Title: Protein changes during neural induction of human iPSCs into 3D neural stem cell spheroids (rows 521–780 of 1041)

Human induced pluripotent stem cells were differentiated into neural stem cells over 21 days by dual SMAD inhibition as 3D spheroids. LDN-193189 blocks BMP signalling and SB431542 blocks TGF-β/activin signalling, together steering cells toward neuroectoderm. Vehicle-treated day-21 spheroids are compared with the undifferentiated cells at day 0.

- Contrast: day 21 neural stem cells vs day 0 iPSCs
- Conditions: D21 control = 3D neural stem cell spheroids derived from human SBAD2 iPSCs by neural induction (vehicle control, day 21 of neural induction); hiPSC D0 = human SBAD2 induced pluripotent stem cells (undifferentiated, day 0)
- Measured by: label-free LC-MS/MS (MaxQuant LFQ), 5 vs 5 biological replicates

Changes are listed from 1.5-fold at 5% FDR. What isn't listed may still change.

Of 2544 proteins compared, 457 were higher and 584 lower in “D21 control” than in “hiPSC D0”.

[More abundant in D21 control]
- PPP1R7 – Protein phosphatase 1 regulatory subunit 7	2.1-fold, 5/5 agree
- CSK – Tyrosine-protein kinase CSK	2.1-fold, 5/5 agree
- DHFR – Dihydrofolate reductase	2.1-fold, 5/5 agree
- SOD1 – Superoxide dismutase [Cu-Zn]	2.1-fold, 5/5 agree
- PEA15 – Astrocytic phosphoprotein PEA-15	2.1-fold, 5/5 agree
- GNB1 – Guanine nucleotide-binding protein G(I)/G(S)/G(T) subunit beta-1	2.1-fold, 5/5 agree
- LBR – Delta(14)-sterol reductase LBR	2-fold, 5/5 agree
- RDX – Radixin	2-fold, 5/5 agree
- PDCD6 – Programmed cell death protein 6	2-fold, 5/5 agree
- SNX6 – Sorting nexin-6	2-fold, 5/5 agree
- MAP2K2 – Dual specificity mitogen-activated protein kinase kinase 2	2-fold, 5/5 agree
- LMNB1 – Lamin-B1	2-fold, 5/5 agree
- GSK3B – Glycogen synthase kinase-3 beta	2-fold, 5/5 agree
- PRKAG1 – 5'-AMP-activated protein kinase subunit gamma-1	2-fold, 4/4 agree
- COPS2 – COP9 signalosome complex subunit 2	2-fold, 5/5 agree
- AHCYL2 – Adenosylhomocysteinase 3	2-fold, 5/5 agree
- PAFAH1B1 – Platelet-activating factor acetylhydrolase IB subunit beta	2-fold, 5/5 agree
- NUDT11 – Diphosphoinositol polyphosphate phosphohydrolase 3-beta	2-fold, 5/5 agree
- PRPSAP2 – Phosphoribosyl pyrophosphate synthase-associated protein 2	2-fold, 5/5 agree
- TUBB4B – Tubulin beta-4B chain	2-fold, 5/5 agree
- MAP2K6 – Dual specificity mitogen-activated protein kinase kinase 6	2-fold, 5/5 agree
- PSMD9 – 26S proteasome non-ATPase regulatory subunit 9	2-fold, 5/5 agree
- RCN2 – Reticulocalbin-2	2-fold, 5/5 agree
- RALY – RNA-binding protein Raly	2-fold, 5/5 agree
- SRSF5 – Serine/arginine-rich splicing factor 5	2-fold, 5/5 agree
- ALDH16A1 – Aldehyde dehydrogenase family 16 member A1	2-fold, 5/5 agree
- TUBA1B – Tubulin alpha-1B chain	2-fold, 5/5 agree
- APMAP – Adipocyte plasma membrane-associated protein	2-fold, 5/5 agree
- ACP1 – Low molecular weight phosphotyrosine protein phosphatase	1.9-fold, 5/5 agree
- DCTN2 – Dynactin subunit 2	1.9-fold, 5/5 agree
- ACTR1A – Alpha-centractin	1.9-fold, 5/5 agree
- CAT – Catalase	1.9-fold, 5/5 agree
- CLASP1 – CLIP-associating protein 1	1.9-fold, 5/5 agree
- DYNLT1 – Dynein light chain Tctex-type 1	1.9-fold, 5/5 agree
- IGF2BP1 – Insulin-like growth factor 2 mRNA-binding protein 1	1.9-fold, 5/5 agree
- TP53I3 – Quinone oxidoreductase PIG3	1.9-fold, 5/5 agree
- RNH1 – Ribonuclease inhibitor	1.9-fold, 5/5 agree
- BDH2 – Dehydrogenase/reductase SDR family member 6	1.9-fold, 5/5 agree
- IFT27 – Intraflagellar transport protein 27 homolog	1.9-fold, 5/5 agree
- CBX5 – Chromobox protein homolog 5	1.9-fold, 5/5 agree
- SRC – Proto-oncogene tyrosine-protein kinase Src	1.9-fold, 5/5 agree
- VAT1L – Synaptic vesicle membrane protein VAT-1 homolog-like	1.9-fold, 5/5 agree
- CD59 – CD59 glycoprotein	1.9-fold, 5/5 agree
- TBCD – Tubulin-specific chaperone D	1.9-fold, 5/5 agree
- UGDH – UDP-glucose 6-dehydrogenase	1.9-fold, 5/5 agree
- DECR1 – 2,4-dienoyl-CoA reductase [(3E)-enoyl-CoA-producing], mitochondrial	1.9-fold, 5/5 agree
- TUBB2B – Tubulin beta-2B chain	1.9-fold, 5/5 agree
- GAP43 – Neuromodulin	1.9-fold, 5/5 agree
- PRKAR2B – cAMP-dependent protein kinase type II-beta regulatory subunit	1.9-fold, 5/5 agree
- HSPA1B/HSPA1A – Heat shock 70 kDa protein 1B	1.9-fold, 5/5 agree
- TUBB4A – Tubulin beta-4A chain	1.9-fold, 5/5 agree
- FKBP10 – Peptidyl-prolyl cis-trans isomerase FKBP10	1.9-fold, 5/5 agree
- SCRN1 – Secernin-1	1.9-fold, 5/5 agree
- PCCA – Propionyl-CoA carboxylase alpha chain, mitochondrial	1.9-fold, 5/5 agree
- IRGQ – Immunity-related GTPase family Q protein	1.8-fold, 5/5 agree
- CALM3/CALM2/CALM1 – Calmodulin-3	1.8-fold, 5/5 agree
- CZIB – CXXC motif containing zinc binding protein	1.8-fold, 5/5 agree
- OXSR1 – Serine/threonine-protein kinase OSR1	1.8-fold, 5/5 agree
- SEPTIN2 – Septin-2	1.8-fold, 5/5 agree
- PAFAH1B2 – Platelet-activating factor acetylhydrolase IB subunit alpha2	1.8-fold, 5/5 agree
- DUSP3 – Dual specificity protein phosphatase 3	1.8-fold, 5/5 agree
- UBA1 – Ubiquitin-like modifier-activating enzyme 1	1.8-fold, 5/5 agree
- PRKAR2A – cAMP-dependent protein kinase type II-alpha regulatory subunit	1.8-fold, 5/5 agree
- TSNAX – Translin-associated protein X	1.8-fold, 5/5 agree
- PLCG1 – 1-phosphatidylinositol 4,5-bisphosphate phosphodiesterase gamma-1	1.8-fold, 5/5 agree
- UBQLN4 – Ubiquilin-4	1.8-fold, 5/5 agree
- TMEM43 – Transmembrane protein 43	1.8-fold, 5/5 agree
- RSF1 – Remodeling and spacing factor 1	1.8-fold, 5/5 agree
- ECI1 – Enoyl-CoA delta isomerase 1, mitochondrial	1.8-fold, 5/5 agree
- VDAC3 – Non-selective voltage-gated ion channel VDAC3	1.8-fold, 5/5 agree
- BLMH – Bleomycin hydrolase	1.8-fold, 5/5 agree
- UBA2 – SUMO-activating enzyme subunit 2	1.8-fold, 5/5 agree
- CYRIB – CYFIP-related Rac1 interactor B	1.8-fold, 5/5 agree
- CHMP4B – Charged multivesicular body protein 4b	1.8-fold, 5/5 agree
- CYB5R3 – NADH-cytochrome b5 reductase 3	1.8-fold, 5/5 agree
- GM2A – Ganglioside GM2 activator	1.8-fold, 5/5 agree
- MYEF2 – Myelin expression factor 2	1.8-fold, 5/5 agree
- MMUT – Methylmalonyl-CoA mutase, mitochondrial	1.8-fold, 5/5 agree
- GRN – Progranulin	1.8-fold, 5/5 agree
- PRPS1 – Ribose-phosphate pyrophosphokinase 1	1.8-fold, 5/5 agree
- GLUD1/GLUD2 – Glutamate dehydrogenase 1, mitochondrial	1.8-fold, 5/5 agree
- SNX1 – Sorting nexin-1	1.8-fold, 5/5 agree
- VPS26B – Vacuolar protein sorting-associated protein 26B	1.8-fold, 4/4 agree
- DYNC1H1 – Cytoplasmic dynein 1 heavy chain 1	1.8-fold, 5/5 agree
- PPP1R8 – Nuclear inhibitor of protein phosphatase 1	1.8-fold, 5/5 agree
- PUDP – Pseudouridine-5'-phosphatase	1.8-fold, 5/5 agree
- LUC7L2 – Putative RNA-binding protein Luc7-like 2	1.8-fold, 5/5 agree
- MTPN – Myotrophin	1.8-fold, 5/5 agree
- FSCN1 – Fascin	1.8-fold, 5/5 agree
- P4HA1 – Prolyl 4-hydroxylase subunit alpha-1	1.8-fold, 5/5 agree
- PBRM1 – Protein polybromo-1	1.8-fold, 5/5 agree
- TBCB – Tubulin-folding cofactor B	1.7-fold, 5/5 agree
- RPA2 – Replication protein A 32 kDa subunit	1.7-fold, 5/5 agree
- VAC14 – Protein VAC14 homolog	1.7-fold, 5/5 agree
- ABI2 – Abl interactor 2	1.7-fold, 5/5 agree
- CLTB – Clathrin light chain B	1.7-fold, 5/5 agree
- NCOA5 – Nuclear receptor coactivator 5	1.7-fold, 5/5 agree
- NUMA1 – Nuclear mitotic apparatus protein 1	1.7-fold, 5/5 agree
- KYAT3 – Kynurenine--oxoglutarate transaminase 3	1.7-fold, 5/5 agree
- FAH – Fumarylacetoacetase	1.7-fold, 4/4 agree
- NUTF2 – Nuclear transport factor 2	1.7-fold, 5/5 agree
- MTA2 – Metastasis-associated protein MTA2	1.7-fold, 5/5 agree
- SNX12 – Sorting nexin-12	1.7-fold, 5/5 agree
- H2BC14/H2BC15/H2BC9/… – Histone H2B type 1-M	1.7-fold, 5/5 agree
- GPD2 – Glycerol-3-phosphate dehydrogenase, mitochondrial	1.7-fold, 5/5 agree
- CPSF7 – Cleavage and polyadenylation specificity factor subunit 7	1.7-fold, 5/5 agree
- ERLIN2 – Erlin-2	1.7-fold, 5/5 agree
- PPA2 – Inorganic pyrophosphatase 2, mitochondrial	1.7-fold, 5/5 agree
- NELFB – Negative elongation factor B	1.7-fold, 5/5 agree
- NCSTN – Nicastrin	1.7-fold, 5/5 agree
- FLOT2 – Flotillin-2	1.7-fold, 5/5 agree
- SCOC – Short coiled-coil protein	1.7-fold, 4/4 agree
- HTATSF1 – 17S U2 SnRNP complex component HTATSF1	1.7-fold, 5/5 agree
- GDAP1 – Ganglioside-induced differentiation-associated protein 1	1.7-fold, 5/5 agree
- USP5 – Ubiquitin carboxyl-terminal hydrolase 5	1.7-fold, 5/5 agree
- HNRNPR – Heterogeneous nuclear ribonucleoprotein R	1.7-fold, 5/5 agree
- POLD2 – DNA polymerase delta subunit 2	1.7-fold, 5/5 agree
- SEC22B – Vesicle-trafficking protein SEC22b	1.7-fold, 5/5 agree
- RPA3 – Replication protein A 14 kDa subunit	1.7-fold, 5/5 agree
- BACC1 – BPTF-associated chromatin complex component 1	1.7-fold, 5/5 agree
- VPS35 – Vacuolar protein sorting-associated protein 35	1.7-fold, 5/5 agree
- QKI – KH domain-containing RNA-binding protein QKI	1.7-fold, 5/5 agree
- OLA1 – Obg-like ATPase 1	1.7-fold, 5/5 agree
- CPNE3 – Copine-3	1.7-fold, 5/5 agree
- VAMP2 – Vesicle-associated membrane protein 2	1.7-fold, 5/5 agree
- HNRNPH3 – Heterogeneous nuclear ribonucleoprotein H3	1.7-fold, 5/5 agree
- CORO1C – Coronin-1C	1.7-fold, 5/5 agree
- RBM12B – RNA-binding protein 12B	1.7-fold, 5/5 agree
- GTF3C4 – General transcription factor 3C polypeptide 4	1.7-fold, 5/5 agree
- RRM1 – Ribonucleoside-diphosphate reductase large subunit	1.7-fold, 5/5 agree

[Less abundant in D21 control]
- FLNB – Filamin-B	2.5-fold, 5/5 agree
- FKBP4 – Peptidyl-prolyl cis-trans isomerase FKBP4	2.4-fold, 5/5 agree
- RPS8 – Small ribosomal subunit protein eS8	2.4-fold, 5/5 agree
- FAM3C – Protein FAM3C	2.4-fold, 3/3 agree
- RPL4 – Large ribosomal subunit protein uL4	2.4-fold, 5/5 agree
- AKAP12 – A-kinase anchor protein 12	2.4-fold, 5/5 agree
- RCC2 – Protein RCC2	2.4-fold, 5/5 agree
- PRDX1 – Peroxiredoxin-1	2.4-fold, 5/5 agree
- NOC2L – Nucleolar complex protein 2 homolog	2.4-fold, 5/5 agree
- RRM2B – Ribonucleoside-diphosphate reductase subunit M2 B	2.4-fold, 2/2 agree
- PFN1 – Profilin-1	2.4-fold, 5/5 agree
- ETF1 – Eukaryotic peptide chain release factor subunit 1	2.4-fold, 5/5 agree
- CLPTM1 – Putative lipid scramblase CLPTM1	2.4-fold, 2/2 agree
- NDUFA4 – Cytochrome c oxidase subunit NDUFA4	2.4-fold, 4/4 agree
- TKT – Transketolase	2.4-fold, 5/5 agree
- EMG1 – Ribosomal RNA small subunit methyltransferase NEP1	2.3-fold, 4/4 agree
- RPS24 – Small ribosomal subunit protein eS24	2.3-fold, 5/5 agree
- RPL23 – Large ribosomal subunit protein uL14	2.3-fold, 5/5 agree
- SERBP1 – SERPINE1 mRNA-binding protein 1	2.3-fold, 5/5 agree
- NME2/NME2P1 – Nucleoside diphosphate kinase B	2.3-fold, 5/5 agree
- RPL31 – Large ribosomal subunit protein eL31	2.3-fold, 5/5 agree
- NACC1 – Nucleus accumbens-associated protein 1	2.3-fold, 5/5 agree
- HLA-C – HLA class I histocompatibility antigen, C alpha chain	2.3-fold, 5/5 agree
- RRAS2 – Ras-related protein R-Ras2	2.3-fold, 5/5 agree
- RPL13A – Large ribosomal subunit protein uL13	2.3-fold, 5/5 agree
- MRPS27 – Small ribosomal subunit protein mS27	2.3-fold, 4/4 agree
- ACSL3 – Fatty acid CoA ligase Acsl3	2.3-fold, 5/5 agree
- UBE2K – Ubiquitin-conjugating enzyme E2 K	2.3-fold, 5/5 agree
- NAT10 – RNA cytidine acetyltransferase	2.3-fold, 4/4 agree
- MRTO4 – mRNA turnover protein 4 homolog	2.3-fold, 5/5 agree
- PXN – Paxillin	2.3-fold, 4/4 agree
- CAD – Multifunctional protein CAD	2.3-fold, 5/5 agree
- CCNB1 – G2/mitotic-specific cyclin-B1	2.2-fold, 4/4 agree
- ELAC2 – Zinc phosphodiesterase ELAC protein 2	2.2-fold, 5/5 agree
- HSPA9 – Stress-70 protein, mitochondrial	2.2-fold, 5/5 agree
- HK1 – Hexokinase-1	2.2-fold, 5/5 agree
- RPS4X – Small ribosomal subunit protein eS4, X isoform	2.2-fold, 5/5 agree
- RPS16 – Small ribosomal subunit protein uS9	2.2-fold, 5/5 agree
- NDUFAF2 – NADH dehydrogenase [ubiquinone] 1 alpha subcomplex assembly factor 2	2.2-fold, 2/2 agree
- TCOF1 – Treacle protein	2.2-fold, 5/5 agree
- RPS2 – Small ribosomal subunit protein uS5	2.2-fold, 5/5 agree
- RPL21 – Large ribosomal subunit protein eL21	2.2-fold, 5/5 agree
- FLNA – Filamin-A	2.2-fold, 5/5 agree
- PDE12 – 2',5'-phosphodiesterase 12	2.2-fold, 5/5 agree
- RPS3A – Small ribosomal subunit protein eS1	2.2-fold, 5/5 agree
- RRM2 – Ribonucleoside-diphosphate reductase subunit M2	2.2-fold, 4/4 agree
- USP9X – Ubiquitin carboxyl-terminal hydrolase 9X	2.2-fold, 5/5 agree
- NOMO1 – BOS complex subunit NOMO1	2.2-fold, 5/5 agree
- PPIB – Peptidyl-prolyl cis-trans isomerase B	2.2-fold, 5/5 agree
- DAZAP1 – DAZ-associated protein 1	2.2-fold, 5/5 agree
- TRAP1 – Heat shock protein 75 kDa, mitochondrial	2.2-fold, 5/5 agree
- PPP1R12A – Protein phosphatase 1 regulatory subunit 12A	2.2-fold, 5/5 agree
- EZR – Ezrin	2.1-fold, 5/5 agree
- RPS14 – Small ribosomal subunit protein uS11	2.1-fold, 5/5 agree
- GRSF1 – G-rich sequence factor 1	2.1-fold, 5/5 agree
- NOL11 – Nucleolar protein 11	2.1-fold, 2/2 agree
- NAF1 – H/ACA ribonucleoprotein complex non-core subunit NAF1	2.1-fold, 2/2 agree
- GARS1 – Glycine--tRNA ligase	2.1-fold, 5/5 agree
- HSPD1 – 60 kDa heat shock protein, mitochondrial	2.1-fold, 5/5 agree
- SALL4 – Sal-like protein 4	2.1-fold, 5/5 agree
- NDUFB1 – NADH dehydrogenase [ubiquinone] 1 beta subcomplex subunit 1	2.1-fold, 3/3 agree
- EIF2S2 – Eukaryotic translation initiation factor 2 subunit 2	2.1-fold, 5/5 agree
- RPL5 – Large ribosomal subunit protein uL18	2.1-fold, 5/5 agree
- H1-4 – Histone H1.4	2.1-fold, 5/5 agree
- LRPPRC – Leucine-rich PPR motif-containing protein, mitochondrial	2.1-fold, 5/5 agree
- RPS6 – Small ribosomal subunit protein eS6	2.1-fold, 5/5 agree
- LARP1 – La-related protein 1	2.1-fold, 5/5 agree
- KIF1A – Kinesin-like protein KIF1A	2.1-fold, 4/4 agree
- METAP1 – Methionine aminopeptidase 1	2.1-fold, 5/5 agree
- RPS28 – Small ribosomal subunit protein eS28	2.1-fold, 5/5 agree
- RPS15 – Small ribosomal subunit protein uS19	2.1-fold, 5/5 agree
- RPS19 – Small ribosomal subunit protein eS19	2.1-fold, 5/5 agree
- CARS1 – Cysteine--tRNA ligase, cytoplasmic	2.1-fold, 5/5 agree
- HK2 – Hexokinase-2	2.1-fold, 5/5 agree
- RPL9 – Large ribosomal subunit protein uL6	2-fold, 5/5 agree
- LPCAT1 – Lysophosphatidylcholine acyltransferase 1	2-fold, 4/4 agree
- STK26 – Serine/threonine-protein kinase 26	2-fold, 5/5 agree
- RPL15 – Large ribosomal subunit protein eL15	2-fold, 5/5 agree
- NPM1 – Nucleophosmin	2-fold, 5/5 agree
- SND1 – Staphylococcal nuclease domain-containing protein 1	2-fold, 5/5 agree
- NUDCD1 – NudC domain-containing protein 1	2-fold, 5/5 agree
- FERMT2 – Fermitin family homolog 2	2-fold, 5/5 agree
- TIMM8B – Mitochondrial import inner membrane translocase subunit Tim8 B	2-fold, 5/5 agree
- SEPHS1 – Selenide, water dikinase 1	2-fold, 5/5 agree
- RPL10 – Large ribosomal subunit protein uL16	2-fold, 5/5 agree
- PYCR2 – Pyrroline-5-carboxylate reductase 2	2-fold, 5/5 agree
- MIX23 – Protein MIX23	2-fold, 5/5 agree
- RPL30 – Large ribosomal subunit protein eL30	2-fold, 5/5 agree
- GRPEL1 – GrpE protein homolog 1, mitochondrial	2-fold, 3/3 agree
- ASH2L – Set1/Ash2 histone methyltransferase complex subunit ASH2	2-fold, 4/4 agree
- RRP15 – RRP15-like protein	2-fold, 2/2 agree
- SCLY – Selenocysteine lyase	2-fold, 2/2 agree
- HSPB1 – Heat shock protein beta-1	2-fold, 2/2 agree
- ARPC1B – Actin-related protein 2/3 complex subunit 1B	1.9-fold, 2/2 agree
- HSPE1 – 10 kDa heat shock protein, mitochondrial	1.9-fold, 5/5 agree
- FASN – Fatty acid synthase	1.9-fold, 5/5 agree
- PGM2L1 – Glucose 1,6-bisphosphate synthase	1.9-fold, 5/5 agree
- TIMM8A – Mitochondrial import inner membrane translocase subunit Tim8 A	1.9-fold, 5/5 agree
- RPL32 – Large ribosomal subunit protein eL32	1.9-fold, 5/5 agree
- MYH9 – Myosin-9	1.9-fold, 5/5 agree
- TOP2A – DNA topoisomerase 2-alpha	1.9-fold, 5/5 agree
- EEF1B2 – Elongation factor 1-beta	1.9-fold, 5/5 agree
- BSG – Basigin	1.9-fold, 5/5 agree
- TOP1 – DNA topoisomerase 1	1.9-fold, 5/5 agree
- KIF11 – Kinesin-like protein KIF11	1.9-fold, 5/5 agree
- SLC25A5 – ADP/ATP translocase 2	1.9-fold, 5/5 agree
- NCLN – BOS complex subunit NCLN	1.9-fold, 5/5 agree
- RPL12 – Large ribosomal subunit protein uL11	1.9-fold, 5/5 agree
- DBI – Acyl-CoA-binding protein	1.9-fold, 5/5 agree
- RPL3 – Large ribosomal subunit protein uL3	1.9-fold, 5/5 agree
- PUS7 – Pseudouridylate synthase 7 homolog	1.9-fold, 5/5 agree
- LIMA1 – LIM domain and actin-binding protein 1	1.9-fold, 3/3 agree
- DNTTIP2 – Deoxynucleotidyltransferase terminal-interacting protein 2	1.9-fold, 3/3 agree
- HSPA4 – Heat shock 70 kDa protein 4	1.9-fold, 5/5 agree
- WDHD1 – WD repeat and HMG-box DNA-binding protein 1	1.9-fold, 5/5 agree
- TFAM – Transcription factor A, mitochondrial	1.9-fold, 5/5 agree
- PSME3 – Proteasome activator complex subunit 3	1.9-fold, 5/5 agree
- ATIC – Bifunctional purine biosynthesis protein ATIC	1.9-fold, 5/5 agree
- CLUH – Clustered mitochondria protein homolog	1.9-fold, 3/3 agree
- TMEM33 – Transmembrane protein 33	1.9-fold, 5/5 agree
- ACACA – Acetyl-CoA carboxylase 1	1.8-fold, 5/5 agree
- EIF5A/EIF5AL1/EIF5A2 – Eukaryotic translation initiation factor 5A-1	1.8-fold, 5/5 agree
- RPLP0/RPLP0P6 – Large ribosomal subunit protein uL10	1.8-fold, 5/5 agree
- SACM1L – Phosphatidylinositol-3-phosphatase SAC1	1.8-fold, 5/5 agree
- MTHFD1 – C-1-tetrahydrofolate synthase, cytoplasmic	1.8-fold, 5/5 agree
- PDCD10 – Programmed cell death protein 10	1.8-fold, 3/3 agree
- ALDOA – Fructose-bisphosphate aldolase A	1.8-fold, 5/5 agree
- NACA – Nascent polypeptide-associated complex subunit alpha, muscle-specific form	1.8-fold, 5/5 agree
- DDX39A – ATP-dependent RNA helicase DDX39A	1.8-fold, 5/5 agree
- NSUN2 – RNA cytosine C(5)-methyltransferase NSUN2	1.8-fold, 5/5 agree